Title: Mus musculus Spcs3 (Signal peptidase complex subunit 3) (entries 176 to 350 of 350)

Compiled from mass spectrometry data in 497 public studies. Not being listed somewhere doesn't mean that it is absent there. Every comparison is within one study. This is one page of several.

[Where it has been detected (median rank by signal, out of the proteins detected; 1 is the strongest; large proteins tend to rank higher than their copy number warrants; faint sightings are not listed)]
- pericytes [no. 2200 of 5000 (1 study)]
- aorta [no. 2100 of 4400 (3 studies, 2100 to 2300)]
- neural stem cells [no. 2000 of 4000 (3 studies, 1900 to 2400)]
- LM3 cells [no. 2400 of 5800 (1 study)]
- spleen T cells [no. 1800 of 3300 (1 study)]
- LLC cells [no. 2300 of 5500 (1 study)]
- bEnd.3 cells [no. 2300 of 5300 (2 studies, 1600 to 3000)]
- Y1 cells [no. 1900 of 3400 (1 study)]
- pluripotent stem cells [no. 2700 of 7000 (1 study)]
- glomerular endothelial cells [no. 2000 of 4000 (1 study)]
- cortical cultures (Mus musculus with Human alphaherpesvirus 1) [no. 2100 of 4100 (1 study)]
- forebrain [no. 2800 of 7600 (1 study)]
- muscle stem cells [no. 2700 of 6900 (1 study)]
- CLU177 cells [no. 2100 of 4100 (1 study)]
- tail tendon [no. 1600 of 2300 (1 study)]
- cortical neurons [no. 2500 of 5800 (4 studies, 2100 to 2700)]
- cecum [no. 2200 of 4200 (1 study)]
- Pfa1 embryonic fibroblasts [no. 1800 of 2800 (1 study)]
- blastocyst [no. 2400 of 5200 (2 studies, 1500 to 3400)]
- epididymal white adipose tissue [no. 2500 of 5500 (4 studies, 2100 to 2900)]
- kidney medullary cells [no. 2200 of 4200 (1 study)]
- right ventricle [no. 2000 of 3500 (2 studies, 1200 to 2800)]
- heart [no. 2400 of 4900 (11 studies, middle half 2100 to 3000)]
- Th17 cells [no. 2300 of 4600 (2 studies, 1000 to 3600)]
- soleus muscle [no. 2400 of 4900 (4 studies, 1500 to 3300)]
- subcutaneous adipose tissue [no. 3200 of 8700 (1 study)]
- muscle satellite cells [no. 1800 of 2700 (1 study)]
- left ventricle [no. 2400 of 4800 (3 studies, 1200 to 3000)]
- AML12 cells [no. 2200 of 4100 (3 studies, 1200 to 2400)]
- late 1-cell embryo [no. 2500 of 5200 (2 studies, 2300 to 2700)]
- spermatocytes [no. 2900 of 7000 (1 study)]
- colon epithelial cells [no. 2400 of 4700 (5 studies, 710 to 3200)]
- cortical cultures [no. 2300 of 4200 (1 study)]
- KP-1 cells [no. 2200 of 3600 (1 study)]
- embryo [no. 2600 of 5400 (2 studies, 2600 to 2700)]
- somites [no. 3100 of 7500 (1 study)]
- embryonic stem cells [no. 2600 of 5100 (20 studies, middle half 2000 to 3300)]
- anterior presomitic mesoderm [no. 3200 of 7500 (1 study)]
- cancer-associated fibroblasts [no. 2700 of 5500 (1 study)]
- cortex [no. 3000 of 6700 (1 study)]
- posterior presomitic mesoderm [no. 3200 of 7400 (1 study)]
- spermatogonia [no. 3200 of 7300 (1 study)]
- Th2 cells [no. 3200 of 7100 (1 study)]
- dorsal root ganglion [no. 3400 of 7900 (3 studies, 2600 to 3400)]
- spinal cord neural stem cells [no. 2800 of 5400 (1 study)]
- KPK cells [no. 2300 of 3700 (1 study)]
- gastruloids [no. 2800 of 5000 (1 study)]
- adipose tissue [no. 3200 of 6500 (1 study)]
- brain [no. 3400 of 7400 (11 studies, middle half 3000 to 4000)]
- gastrocnemius muscle [no. 2500 of 4000 (2 studies, 1900 to 3100)]
- circle of Willis [no. 2500 of 4000 (1 study)]
- primary myoblasts [no. 2900 of 5000 (2 studies, 1800 to 3900)]
- liver sinusoidal endothelial cells [no. 3300 of 6500 (1 study)]
- heart left ventricle [no. 2900 of 5000 (1 study)]
- late 2-cell embryo [no. 3000 of 5200 (2 studies, 2900 to 3100)]
- cerebral cortex [no. 3600 of 7100 (2 studies, 3500 to 3700)]
- mIMCD3 cells [no. 3200 of 5400 (1 study)]
- retinal progenitor cells [no. 3000 of 4700 (1 study)]
- right atrium [no. 3300 of 5500 (2 studies)]
- hippocampal graft (Homo sapiens with Mus musculus) [no. 3900 of 7600 (1 study)]
- hypothalamus [no. 3700 of 6700 (2 studies, 3500 to 3900)]
- diaphragm [no. 3600 of 6100 (1 study)]
- skin fibroblasts [no. 3400 of 5400 (1 study)]
- brown adipose tissue [no. 3700 of 6100 (3 studies, 2200 to 3800)]
- left atrium [no. 3400 of 5300 (2 studies, 3400 to 3500)]
- hippocampus [no. 4000 of 6700 (8 studies, middle half 3500 to 4500)]
- CGR8 cells [no. 3800 of 6000 (1 study)]
- embryo head [no. 4300 of 7400 (1 study)]
- retina [no. 4100 of 6800 (2 studies, 3300 to 4900)]
- cerebellum [no. 4000 of 6500 (2 studies, 3600 to 4500)]
- ML-1 cells [no. 4200 of 7000 (1 study)]
- bone marrow inflammatory monocytes [no. 4200 of 6700 (1 study)]
- striatum [no. 6100 of 8800 (1 study)]
- thalamus [no. 6100 of 8800 (1 study)]

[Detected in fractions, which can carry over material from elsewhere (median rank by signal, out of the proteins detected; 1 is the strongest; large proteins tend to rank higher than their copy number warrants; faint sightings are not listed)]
- B16-F10 cells, protein aggregates [no. 140 of 1400 (1 study)]
- bone marrow, membranes [no. 420 of 8500 (1 study)]
- mesothelial cells, membranes [no. 490 of 6000 (1 study)]
- lung, extracellular vesicles [no. 380 of 2600 (1 study)]
- tail tendon, soluble fraction [no. 410 of 2600 (1 study)]
- small intestinal epithelial cells, membranes [no. 690 of 6400 (1 study)]
- liver, membranes [no. 400 of 1600 (1 study)]
- adipocytes, extracellular vesicles [no. 430 of 1800 (1 study)]
- brain microvessels, microvascular fragments [no. 1000 of 9100 (1 study)]
- C2C12 cells, nucleus [no. 870 of 5800 (1 study)]
- liver, mitochondria [no. 650 of 2600 (2 studies, 580 to 710)]
- C2C12 cells, cytoplasm [no. 1100 of 6900 (1 study)]
- hepatic stellate cells, membranes [no. 890 of 3900 (1 study)]
- T-cell blasts, T-cell immunological synaptosomes [no. 850 of 3300 (1 study)]
- J774 macrophages, light membranes [no. 900 of 3100 (1 study)]
- liver, cytoplasm [no. 1300 of 6600 (1 study)]
- GT1-7 cells, light organelle pellet [no. 1000 of 3500 (1 study)]
- embryonic stem cells, nucleus [no. 1800 of 6700 (1 study)]

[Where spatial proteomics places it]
- endoplasmic reticulum [cortical neurons, primary neurons, kidney, liver]

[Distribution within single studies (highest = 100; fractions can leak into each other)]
- lung 100, spleen 99, kidney 21
- MII oocytes 100, late 1-cell embryo 84, 4-cell embryo 59, late 2-cell embryo 55, down to morula 46
- microglia 100, cultured microglia 78, BV-2 cells 23
- liver 100, kidney 50, brain 27
- stomach 100, small intestine 57, bone marrow 55, spleen 54, down to brain 12
- paw skin 100, sciatic nerve 55, dorsal root ganglion 50, dorsal spinal cord 26
- fractions of neural stem cells: nucleus 100, whole 85, cytosol 18
- fractions of 4T1 cells: motile vesicles 100, 2800 g pellet 79, blebbisomes 63, large extracellular vesicles 22, down to small extracellular vesicles 4

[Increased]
- lysolecithin lesion at 7 dpi vs no injection — corpus callosum of mice — 1.7× (n=4)
- lysolecithin lesion at 14 dpi vs no injection — corpus callosum of mice — 1.8× (n=5)
- CYLD-deficient vs wild-type, day 3 of reprogramming — mouse embryonic fibroblasts and early iPSC colonies during reprogramming with Yamanaka factors — 1.7× (n=3)
- epiblast-like stem cells (72 h) vs 2iL ground state — mouse E14Tg2a embryonic stem cells — 1.8× (n=3)
- COX10 knockout vs wild type — gastrocnemius muscle of adult male mice — 1.6× (n=3)
- 120 h vs 0 h — mouse embryonic stem cell-derived gastruloids — 1.7× (n=3)
- medium from Atg7 knockout adipocytes vs medium from wild type adipocytes, both on high-fat diet — medium conditioned for 24 h by gonadal white adipose tissue adipocytes from high-fat-diet-fed mice — 1.6× (n=4)
- AAV wild-type Rbm20 vs PBS, in wild-type mice — hearts of mice — 1.3× (n=4)
- day 4 neutrophils vs day 0 progenitors, control cells — neutrophils differentiated from mouse Hoxb8 cells for 4 days vs mouse Hoxb8 cell-derived progenitors, before differentiation — 1.6× (n=3)
- unilateral ureteral obstruction vs sham operation — kidney of adult mice — 1.6× (n=5)
- young plasma sEV injection vs PBS injection — kidney of 21-month-old male C57BL/6J mice — 1.6× (n=4)
- DEN-induced tumor vs saline-treated liver — mitochondria isolated from liver of adult C3H/HeJ mice — 1.9× (n=8)
- DEN-induced tumor vs nontumor tissue of DEN-treated mice — mitochondria isolated from liver of adult C3H/HeJ mice — 2.4× (n=9)
- Apc/Smad4 intestinal cancer cachexia vs wild-type littermates, females — liver of C57BL/6N-background mice — 1.5× (n=2)
- Apc/Smad4 intestinal cancer cachexia vs wild-type littermates, males — liver of C57BL/6N-background mice — 1.5× (n=2)
- SEKI melanoma xenograft cachexia vs tumour-free controls, females — liver of BALB/c nude mice — 1.5× (n=2)
- NPLC0393 vs no NPLC0393, both with CCl4 — liver of male C57BL/6 mice — 1.4× (n=3)
- hepatocyte Tsc1 knockout with RagA GTP vs wild type — livers of adult female mice after 24 h fasting — 1.4× (n=4)
- bleomycin vs saline, in Vcan heterozygous mice — lung tissue of mice — 1.9× (n=3)
- IgE and IL-33 vs untreated — cultured primary mouse mast cells — 1.5× (n=4)
- IL-4 and IL-33 vs untreated — cultured primary mouse mast cells — 1.6× (n=4)
- IgE, IL-4 and IL-33 vs untreated — cultured primary mouse mast cells — 2.5× (n=4)
- 4F mini-oocytes (day 21) vs in vivo fully grown oocytes — oocyte-like cells (mini-oocytes) induced in culture from mouse embryonic stem cells vs fully grown oocytes collected from ovaries of mice — 2.7× (n=3)
- 8F mini-oocytes (day 21) vs in vivo fully grown oocytes — oocyte-like cells (mini-oocytes) induced in culture from mouse embryonic stem cells vs fully grown oocytes collected from ovaries of mice — 1.7× (n=3)
- cycloheximide vs control — mouse NIH/3T3 fibroblasts — 1.5× (n=4)
- IFN-γ activation vs resting — phagosomes isolated from RAW264.7 mouse macrophages — quantified only in IFN-γ (n=3)
- zygotene vs leptotene spermatocytes — sorted male germ cells from mouse testis — 1.8× (n=3)
- human aromatase overexpression (AROM+) vs wild type — testis of 11-month-old male mice — quantified only in AROM+ (n=3)

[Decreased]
- obese vs lean mice, ultracentrifugation-isolated AdEVs — adipocyte-derived extracellular vesicles from epididymal white adipose tissue of male C57BL/6J mice, isolated by ultracentrifugation — 1.7× (n=4)
- anti-CD40 + IL-4 (40 h) vs naive — B cells purified from lymph nodes of adult C57BL/6 mice — 1.8× (n=3)
- anti-IgM + anti-CD40 (40 h) vs naive — B cells purified from lymph nodes of adult C57BL/6 mice — 1.7× (n=3)
- anti-IgM + anti-CD40 + IL-4 (40 h) vs naive — B cells purified from lymph nodes of adult C57BL/6 mice — 1.8× (n=3)
- anti-IgM + IL-4 (40 h) vs naive — B cells purified from lymph nodes of adult C57BL/6 mice — 2× (n=3)
- high-fat diet vs normal chow diet — interscapular brown adipose tissue of mice — 1.4× (n=4)
- CD3/CD28 stimulation for 48 h vs not stimulated, Foxk1 knockout — CD8+ T cells from wild-type mice — 3.3× (n=4)
- Clpp knockout plus Lonp1 knockdown vs control — immortalized mouse embryonic fibroblasts — quantified only in control (n=3)
- Lonp1 siRNA knockdown vs non-targeting siRNA, both in Clpp knockout cells — immortalized mouse embryonic fibroblasts — quantified only in CLPP KO (n=3)
- 2iL to serum/LIF for 7 days vs 2iL — mouse E14Tg2a embryonic stem cells — quantified only in 2iL ground state (n=3)
- liver-specific Lonp1 knockout vs wild type — liver of mice — 1.8× (n=3)
- long-acting glucagon analogue vs vehicle, chow diet — liver of mice — 1.5× (n=4)
- old (24 months) vs young (3 months) — whole lung of C57BL/6 mice — quantified only in young (n=4)
- MARCH1 overexpression vs control vector — cell-surface proteins captured from mouse M1 myeloid leukemia cells — quantified only in control (n=5)
- postnatal day 21 vs day 15 — oocytes isolated from mouse ovaries — 2× (n=6)
- activated (CD11a-positive) vs control (CD11a-negative) CD4+ T cells, in wild-type mice — flow-sorted splenic CD4+ T cells from Plasmodium chabaudi-infected mice at day 6 of infection — 1.6× (n=3)
- cold (5 °C) vs thermoneutral (30 °C), 3 weeks — subcutaneous white adipose tissue of male C57BL/6J mice — 1.7× (n=5)
- corneal abrasion (18 h) vs basal, in Pax6+/+ mice — tears of adult female mice — 1.5× (n=5)

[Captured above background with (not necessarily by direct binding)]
- CD5-OST pull-down vs wild-type control pull-down, not stimulated — Strep-Tactin pull-downs from short-term expanded primary CD4+ T cells of mice — 6.5× (n=3)
- CD5-OST pull-down vs wild-type control pull-down, anti-CD3 and anti-CD4 stimulation for 30 s — Strep-Tactin pull-downs from short-term expanded primary CD4+ T cells of mice — 3.3× (n=3)
- BMAL1 pull-down vs IgG control, with benzonase — benzonase-treated chromatin immunoprecipitates from formaldehyde-crosslinked liver of C57BL/6N mice — 2.5× (n=4)

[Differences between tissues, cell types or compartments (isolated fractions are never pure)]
- MoVes vs small EVs — extracellular vesicles from mouse 4T1 breast cancer cells — 29× higher (n=3)
- MoVes vs large EVs — extracellular vesicles from mouse 4T1 breast cancer cells — 3.9× higher (n=3)
- brain capillary fraction vs whole brain lysate — Mus musculus — 4.1× higher (n=4)
- isolated brain endothelial cells vs full brain tissue — Mus musculus — 7.7× higher (n=4)
- GFP-positive interneurons vs GFP-negative cells, both from sham mice — Mus musculus — 1.5× lower (n=6)
- dorsal spinal cord vs dorsal root ganglia — Mus musculus — 1.9× lower (n=6)
- kidney vs brain — Mus musculus — 1.8× higher (n=2)
- kidney vs liver, ZT4 — Mus musculus nuclear extract — 2.5× lower (n=3)
- kidney vs liver, ZT7 — Mus musculus nuclear extract — 4× lower (n=3)
- kidney vs liver, ZT10 — Mus musculus nuclear extract — 2.5× lower (n=3)
- liver vs brain — Mus musculus — 3.7× higher (n=2)
- lung vs kidney — Mus musculus — 4.2× higher (n=3)
- lung vs liver, ZT7 — Mus musculus nuclear extract — 1.8× lower (n=3)
- mesangial cells vs endothelial cells — Mus musculus — 1.7× higher (n=5)
- nucleus vs cytosol — mouse neural stem cells — 5.3× higher (n=4)
- sorted mast cells vs total peritoneal exudate cells — Mus musculus — 1.7× higher (n=6)
- pDC vs cDC1 — Mus musculus — 1.6× higher (n=4)
- pDC vs cDC2 — Mus musculus — 1.8× higher (n=4)
- right atrium vs right ventricle — heart tissue of mice — 2.5× higher (n=3)
- TIS vs parental cell lysate — Mus musculus T-cell blasts — 5.1× lower (n=3)
- exosomes vs parental cell lysate — Mus musculus T-cell blasts — 2.3× higher (n=3)
- TIS vs parental cell lysate — Mus musculus T-cell blasts — 3.8× higher (n=3)
- exosomes vs parental cell lysate — Mus musculus T-cell blasts — 3.8× lower (n=3)
- tendon vs muscle-tendon junction — soleus muscle of mice, dissected into parts — quantified only in tendon (n=4)
- thymus vs spleen — Mus musculus — quantified only in spleen (n=3)